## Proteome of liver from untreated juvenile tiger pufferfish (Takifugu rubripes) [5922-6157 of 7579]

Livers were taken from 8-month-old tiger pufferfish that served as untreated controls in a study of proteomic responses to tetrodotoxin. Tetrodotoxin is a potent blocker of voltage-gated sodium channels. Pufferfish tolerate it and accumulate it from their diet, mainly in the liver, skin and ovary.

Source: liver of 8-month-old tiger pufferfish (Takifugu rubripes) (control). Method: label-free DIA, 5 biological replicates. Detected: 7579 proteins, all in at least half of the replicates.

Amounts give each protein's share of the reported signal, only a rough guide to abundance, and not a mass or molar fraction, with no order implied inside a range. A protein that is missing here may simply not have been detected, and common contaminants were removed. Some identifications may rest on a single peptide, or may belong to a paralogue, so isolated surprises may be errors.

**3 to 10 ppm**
A0A3B5JZK9 Dynactin subunit 6
A0A3B5K253 Small ribosomal subunit protein bS6m
A0A3B5K4P3 C2H2-type domain-containing protein
A0A3B5K6J1 Golgi SNAP receptor complex member 1
A0A3B5KBM3 NADH pyrophosphatase-like N-terminal domain-containing protein
A0A674MBR5 CCZ1 homolog, vacuolar protein trafficking and biogenesis associated
A0A674MGC0 G domain-containing protein
A0A674MJJ0 NACHT domain-containing protein
A0A674MK84 Beta 3-glucosyltransferase a
A0A674ML13 NACHT domain-containing protein
A0A674MLQ0 Ensconsin
A0A674MQZ5 Protein 4.1
A0A674MS19 Zgc:171480
A0A674MT11 AIG1-type G domain-containing protein
A0A674MVL3 Ess-2 splicing factor homolog
A0A674MX64 Protein kinase C
A0A674MY04 F-actin monooxygenase
A0A674N0M0 RING-type domain-containing protein
A0A674N4C8 Intersectin 2b
A0A674N9A5 NACHT domain-containing protein
A0A674NEX7 Exportin-4
A0A674NFC0 Complex 1 LYR protein domain-containing protein
A0A674NFR4 Rho-GAP domain-containing protein
A0A674NMF7 GPN-loop GTPase
A0A674NMQ1 Fructose-bisphosphate aldolase
A0A674PMW8 alpha-1,6-mannosyl-glycoprotein 6-beta-N-acetylglucosaminyltransferase
A0A6D2XVV3 Non-structural maintenance of chromosomes element 4
ABCB10 ATP binding cassette subfamily B member 10 [A0A3B5KEJ2]
abhd12 Lysophosphatidylserine lipase ABHD12 [A0A674NBB8]
ABHD17A Abhydrolase domain containing 17A [A0A674MB49]
acot7 Acyl-CoA thioesterase 7 [A0A3B5KM92]
adat3 Adenosine deaminase tRNA specific 3 [H2U5Y3]
AFAP1L2 Actin filament associated protein 1 like 2 [H2TY18]
AGAP1 Arf-GAP with GTPase, ANK repeat and PH domain-containing protein 1 [A0A674MB39]
aktip AKT interacting protein [A0A3B5KH44]
alg12 Mannosyltransferase [A0A674PP09]
alg9 Mannosyltransferase [H2V3V8]
ANAPC1 Anaphase promoting complex subunit 1 [H2RQQ6]
aptx Aprataxin [P61800]
arhgef11 Rho guanine nucleotide exchange factor 11 [A0A674MR40]
ARMC6 Armadillo repeat containing 6 [A0A3B5JUT2]
b3gat3 Galactosylgalactosylxylosylprotein 3-beta-glucuronosyltransferase [A0A674MEW5]
bloc1s6 Biogenesis of lysosome-related organelles complex 1 subunit 6 [A0A3B5KAV5]
borcs5 BLOC-1-related complex subunit 5 [A0A3B5KKS5]
bud23 BUD23 rRNA methyltransferase and ribosome maturation factor [A0A3B5KIP5]
C2CD2 C2 calcium dependent domain containing 2 [H2RZ19]
ccdc86 Coiled-coil domain-containing protein 86 [A0A3B5K034]
cd82 Tetraspanin [A0A674MGZ3]
CENPV Centromere protein V [A0A674NVB5]
CHD8 Chromodomain-helicase-DNA-binding protein 8 [H2SVH6]
chek2 Checkpoint kinase 2 [A0A674NNL8]
chmp4b Charged multivesicular body protein 4B [A0A674MI59]
clasrp CLK4-associating serine/arginine rich protein [H2TJ75]
crlf3 Cytokine receptor like factor 3 [A0A674MN85]
ctdp1 RNA polymerase II subunit A C-terminal domain phosphatase [A0A674NBS9]
ctu1 Cytoplasmic tRNA 2-thiolation protein 1 [H2UWQ7]
ddah2 Dimethylarginine dimethylaminohydrolase 2 [A0A3B5K187]
dennd6a DENN domain containing 6A [A0A3B5JZ83]
dgcr8 DGCR8 microprocessor complex subunit [A0A3B5JYH4]
DNASE2B deoxyribonuclease II [H2SUR8]
DOCK7 Dedicator of cytokinesis 7 [A0A674MR23]
EGLN1 hypoxia-inducible factor-proline dioxygenase [A0A674N422]
EHBP1 EH domain binding protein 1 [A0A3B5KEW0]
EIF4ENIF1 Eukaryotic translation initiation factor 4E nuclear import factor 1 [A0A674MSA2]
emsy EMSY transcriptional repressor, BRCA2 interacting [H2U098]
extl3 Exostosin like glycosyltransferase 3 [A0A674N9D9]
fat1 FAT atypical cadherin 1 [A0A674MS65]
fbxl12 F-box and leucine rich repeat protein 12 [A0A3B5KTF2]
fbxw11 F-box and WD repeat domain containing 11 [A0A674N697]
fgLH3 procollagen-lysine 5-dioxygenase [A5A6S2]
FHOD1 FH1/FH2 domain-containing protein 1-like [H2STY3]
fkbp1b peptidylprolyl isomerase [A0A3B5KM81]
ftsj1 Putative tRNA (cytidine(32)/guanosine(34)-2'-O)-methyltransferase [H2UWE1]
gab1 GRB2 associated binding protein 1 [A0A674PC12]
gabpa GA binding protein transcription factor subunit alpha [A0A3B5K7Z4]
gle1 mRNA export factor GLE1 [A0A674NDJ3]
gpcpd1 Glycerophosphocholine phosphodiesterase 1 [A0A3B5K6Y1]
gpr39 G-protein coupled receptors family 1 profile domain-containing protein [H2TJU5]
gtpbp10 GTP-binding protein 10 [A0A3B5KKJ9]
H2UYX5 non-specific serine/threonine protein kinase
H2V7M0 Protein kinase domain-containing protein
hdac10 Histone deacetylase 10 [H2UZH4]
IBTK Inhibitor of Bruton tyrosine kinase [A0A674P043]
INPP4B Inositol polyphosphate-4-phosphatase type II B [A0A674NG73]
ints12 Integrator complex subunit 12 [H2SKT5]
INTS5 Integrator complex subunit 5 [A0A674P2C6]
KCTD14 Potassium channel tetramerization domain containing 14 [A0A3B5K6K9]
KL Klotho-like [H2RJA7]
larp6 La ribonucleoprotein 6, translational regulator [A0A674PFU9]
lemd3 LEM domain containing 3 [H2U5P6]
LIAS Lipoyl synthase, mitochondrial [A0A3B5KK84]
LMNA Lamin-A-like [A0A674NBM9]
LOC101061136 ABC-type glutathione-S-conjugate transporter [A0A674MDI5]
LOC101061223 Tissue factor [H2T1B7]
LOC101061607 Matrix metalloproteinase-14-like [A0A3B5KB24]
LOC101061934 TOX high mobility group box family member 4 [A0A674MMV2]
LOC101061999 Anion exchange protein [A0A674MFA1]
LOC101062950 Choline transporter-like protein [A0A674MYX0]
LOC101063160 HECT-type E3 ubiquitin transferase [H2SVZ4]
LOC101063794 GRB2-related adapter protein-like [A0A3B5K785]
LOC101064318 Switch-associated protein 70-like [A0A674N025]
LOC101064738 Ras-related protein Rab-8B [H2T0N4]
LOC101064864 Opioid-binding protein/cell adhesion molecule-like [H2RWE6]
LOC101065057 Aldehyde dehydrogenase [A0A674MEA9]
LOC101065953 Zinc finger protein 135-like [A0A3B5K6Z4]
LOC101067238 Raftlin-like [H2S6N9]
LOC101067915 L3MBTL histone methyl-lysine binding protein 3 [A0A674N395]
LOC101067944 Transcription initiation factor TFIID subunit 6 [A0A3B5KAJ8]
LOC101068212 tRNA (cytosine(38)-C(5))-methyltransferase [A0A674MHG1]
LOC101068870 Pollen-specific leucine-rich repeat extensin-like protein 4 [A0A3B5JXN7]
LOC101070549 inositol-polyphosphate 5-phosphatase [A0A3B5KIC7]
LOC101071342 Trinucleotide repeat containing adaptor 6B [H2TLT1]
LOC101071420 BSD domain-containing protein 1-like [A0A674MYH6]
LOC101071600 LON peptidase N-terminal domain and RING finger protein 1-like [H2SL06]
LOC101071723 Testis-expressed protein 2-like [A0A674MA09]
LOC101072254 GDP-D-glucose phosphorylase 1 [A0A674ML60]
LOC101072305 Ferritin [H2U914]
LOC101072748 AFG1-like ATPase [A0A674MN59]
LOC101072819 E3 ubiquitin/ISG15 ligase TRIM25-like [A0A3B5KI68]
LOC101073052 Sulfotransferase [H2V4H5]
LOC101073065 Inactive carboxypeptidase-like protein X2 [A0A3B5KEH9]
LOC101073418 Aryl hydrocarbon receptor nuclear translocator [A0A674MWN8]
LOC101073672 Transcription and mRNA export factor ENY2 [A0A3B5KLY3]
LOC101074279 Si:ch211-215a10.4 [A0A3B5KHV6]
LOC101074624 Epidermal growth factor receptor kinase substrate 8-like [H2SWM4]
LOC101075166 Rho family-interacting cell polarization regulator 1-like [H2V9V6]
LOC101075416 GTP cyclohydrolase 1 [H2SEF8]
LOC101077661 La-related protein 4-like [A0A674MVI9]
LOC101077954 RNA methyltransferase [A0A3B5K279]
LOC101077993 Cytochrome c [H2SNP7]
LOC101078644 Si:dkey-98f17.5 [A0A3B5KB85]
LOC101079646 Signal transducer and activator of transcription [A0A674MV28]
LOC101079834 Protein CDKN2AIP homolog A [A0A3B5JYD4]
LOC105416353 Uncharacterized LOC105416353 [A0A3B5JV04]
LOC105417347 Zinc finger protein 26-like [A0A3B5JZ67]
LOC105418076 Arrestin C-terminal-like domain-containing protein [A0A674P6Y5]
LOC105418351 Lysozyme g [A0A674P3R8]
LOC105418623 Cingulin-like [A0A674N1M0]
LOC115248433 Cytochrome c oxidase assembly protein COX18, mitochondrial-like [A0A674MT23]
LOC115248440 Nitric oxide associated 1 [H2V7Y6]
LOC115249597 Uncharacterized LOC115249597 [A0A3B5K2B4]
LOC115250403 Transmembrane protein 79b [H2SAY1]
lrrc8a Leucine rich repeat containing 8 VRAC subunit A [H2VCE6]
lysmd2 LysM and putative peptidoglycan-binding domain-containing protein 2 [A0A674PBZ1]
lysmd3 LysM and putative peptidoglycan-binding domain-containing protein 3 [H2RQJ2]
maf1 Repressor of RNA polymerase III transcription MAF1 [A0A3B5KMV2]
MAPKAP1 Target of rapamycin complex 2 subunit MAPKAP1 [A0A674P9A5]
mbnl2a Muscleblind-like protein 3 [A0A3B5JY21]
med22 Mediator of RNA polymerase II transcription subunit 22 [O57595]
MOCOS Molybdenum cofactor sulfurase [A0A674MDZ3]
mrps36 Mitochondrial ribosomal protein S36 [A0A674MY57]
msto1 Protein misato homolog 1 [A0A674PN16]
MTA1 Metastasis associated 1 family member 3 [A0A674MG46]
MTPAP Mitochondrial poly(A) polymerase [A0A674N563]
mtrf1 Mitochondrial translation release factor 1 [H2RLB6]
mtss2 MTSS I-BAR domain containing 2 [A0A674MWY0]
naa30 N(alpha)-acetyltransferase 30, NatC catalytic subunit [A0A674MEC4]
NBEAL2 Neurobeachin like 2 [A0A674MCM1]
notch3 Notch receptor 3 [H2SBP5]
nprl2 NPR2 like, GATOR1 complex subunit [H2UDD0]
nr2f1 Nuclear receptor subfamily 2 group F member 1 [A0A3B5K0Q9]
nrbp2 Nuclear receptor binding protein 2 [A0A674MHN4]
NRDE2 NRDE-2, necessary for RNA interference, domain containing [A0A674NBF0]
nudt17 Nucleoside diphosphate-linked moiety X motif 17 [H2TGU0]
nup42 Nucleoporin NUP42 [A0A3B5K884]
pafah1b3 1-alkyl-2-acetylglycerophosphocholine esterase [A0A3B5K8U8]
phf11 PHD finger protein 11 [A0A3B5KFE8]
PIK3CB phosphatidylinositol-4,5-bisphosphate 3-kinase [H2SZ17]
PLEKHA7 Pleckstrin homology domain containing, family A member 7b [H2V534]
pnisr PNN interacting serine and arginine rich protein [A0A3B5KLP9]
pole3 DNA polymerase epsilon subunit 3 [A0A674P5E8]
polr2m RNA polymerase II subunit M [A0A3B5K3E5]
polr3g RNA polymerase III subunit G [A0A674PAE4]
prkab1 5'-AMP-activated protein kinase subunit beta-1 [A0A674NHV0]
PTS 6-pyruvoyl tetrahydrobiopterin synthase [A0A3B5KWL6]
rab13 Ras-related protein Rab-13 [A0A674N4D8]
RAB9B RAB9B, member RAS oncogene family [H2TED5]
RBMS1 RNA binding motif single stranded interacting protein 1 [A0A3B5K0K6]
rex1bd Required for excision 1-B domain containing [A0A3B5K0P8]
rfc1 Replication factor C subunit 1 [H2TCS8]
rmnd5b Required for meiotic nuclear division 5 homolog B [A0A3B5KBV3]
rnaseh2c Ribonuclease H2, subunit C [A0A674MSA1]
rnf13 Ring finger protein 13 [H2V608]
rnpc3 RNA-binding region-containing protein 3 [A0A3B5KB49]
robo2 Roundabout guidance receptor 2 [A0A674MLV4]
rp9 RP9 pre-mRNA splicing factor [H2TY78]
rpusd2 RNA pseudouridine synthase domain containing 2 [A0A3B5KB00]
rrm2b Ribonucleotide reductase M2 b [H2ULR7]
rrp8 Ribosomal RNA-processing protein 8 [A0A3B5KF54]
sh2b1 SH2B adaptor protein 1 [A0A674MN97]
SHANK3 SH3 and multiple ankyrin repeat domains 3b [A0A674MLW2]
si:dkey-93h22.7 Si:dkey-93h22.7 [A0A674PL22]
SIPA1L1 Signal-induced proliferation-associated 1-like protein 1 [H2ULQ6]
SLC2A6 Solute carrier family 2 member 6 [H2TDY5]
slc30a8 Proton-coupled zinc antiporter SLC30A8 [A0A674N2V5]
SLC36A1 Proton-coupled amino acid transporter 1-like [A0A674MB47]
smad1 Mothers against decapentaplegic homolog [H2RRM8]
SMARCD2 SWI/SNF related, matrix associated, actin dependent regulator of chromatin, subfamily d, member 2 [A0A674MX66]
snx6 Sorting nexin 6 [A0A674N2S8]
SPAST microtubule-severing ATPase [H2RJF6]
spg11 SPG11 vesicle trafficking associated, spatacsin [H2UJ40]
St7 Suppression of tumorigenicity 7 [A0A3B5K5X9]
svip Small VCP interacting protein [A0A3B5K779]
tacc1a Transforming acidic coiled-coil-containing protein C-terminal domain-containing protein [A0A674NAV8]
TATDN3 Putative deoxyribonuclease TATDN3 [A0A3B5K7Q1]
TBC1D2B TBC1 domain family member 2B [A0A674NQF6]
tbcc Tubulin folding cofactor C [H2S9I0]
telo2 Telomere length regulation protein TEL2 homolog [A0A674MTI0]
tgfbr3 Transforming growth factor beta receptor 3 [H2U6W0]
tgs1 Trimethylguanosine synthase [H2TH00]
thtpa Thiamine triphosphatase [H2STQ8]
TICAM TIR domain-containing protein [A0A6D2X796]
timmdc1 Complex I assembly factor TIMMDC1, mitochondrial [A0A3B5K1A6]
TMEM131 Transmembrane protein 131 [A0A674NMZ1]
tmem181 Transmembrane protein 181 [A0A674MDH4]
tomm20a Translocase of outer mitochondrial membrane 20 [A0A674MC35]
traf3 TNF receptor-associated factor [A0A674MF21]
trmu Mitochondrial tRNA-specific 2-thiouridylase 1 [H2RRU4]
tsen34 tRNA-splicing endonuclease subunit Sen34 [A0A674NY10]
tsku Tsukushi, small leucine rich proteoglycan [A0A674MV61]
ttc14 Tetratricopeptide repeat domain 14 [A0A674NG25]
ttc33 Tetratricopeptide repeat domain 33 [H2VDB5]
TUT4 Terminal uridylyl transferase 4 [A0A3B5KEM8]
tyk2 Tyrosine-protein kinase [A0A674MFU4]
ube2a Ubiquitin conjugating enzyme E2 A [A0A674PIC6]
ube3c HECT-type E3 ubiquitin transferase [A0A674MU54]
unc119b Unc-119 lipid binding chaperone B [H2UWX9]
USP34 ubiquitinyl hydrolase 1 [A0A674N344]
vezt Vezatin [H2UNL4]
VPS13D Vacuolar protein sorting 13 homolog D [A0A674P0G6]
vps37b VPS37B subunit of ESCRT-I [A0A3B5K2L7]
vps50 VPS50 subunit of EARP/GARPII complex [A0A674N0P5]
zcchc9 Zinc finger CCHC-type containing 9 [H2VEI3]
zdhhc24 Palmitoyltransferase [A0A3B5KGM7]
zer1 Zyg-11 related cell cycle regulator [A0A674PBR4]
znf143 Selenocysteine tRNA activating factor [Q6VQB0]